# Oryctolagus cuniculus CYP1A1, Cytochrome P450 1A1 [P05176]

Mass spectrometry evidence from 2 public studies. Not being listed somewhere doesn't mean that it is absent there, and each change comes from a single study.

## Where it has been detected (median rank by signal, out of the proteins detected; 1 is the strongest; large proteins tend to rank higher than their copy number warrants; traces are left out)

* liver (Oryctolagus cuniculus with Rabbit haemorrhagic disease virus) — no. 31 of 1200 (1 study)
* liver — no. 59 of 1100 (1 study)
* heart left ventricle — no. 2300 of 4300 (1 study)